# SRM1, Transcription factor SRM1, Arabidopsis thaliana [Q9FNN6]

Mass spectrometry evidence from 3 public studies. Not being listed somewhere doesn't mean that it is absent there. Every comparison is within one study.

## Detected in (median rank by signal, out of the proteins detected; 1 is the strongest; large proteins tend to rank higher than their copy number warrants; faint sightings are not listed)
  mature pollen: rank 2100 of 3700 (1 study)
  whole plant: rank 4200 of 10000 (1 study)
  seedling: rank 3200 of 5800 (1 study)